# PF3D7_1221600 (Protein TSSC1, putative) in Plasmodium falciparum

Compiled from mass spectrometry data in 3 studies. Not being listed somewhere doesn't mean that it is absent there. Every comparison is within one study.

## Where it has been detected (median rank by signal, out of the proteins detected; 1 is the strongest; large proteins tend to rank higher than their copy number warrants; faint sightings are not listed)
- stage V gametocytes — #1300 of 2300 (1 study)
- cultured cells — #2400 of 4100 (1 study)
- gametocytes — #2500 of 4300 (1 study)
- asexual blood stage (Plasmodium falciparum with Homo sapiens) — #3300 of 5900 (1 study)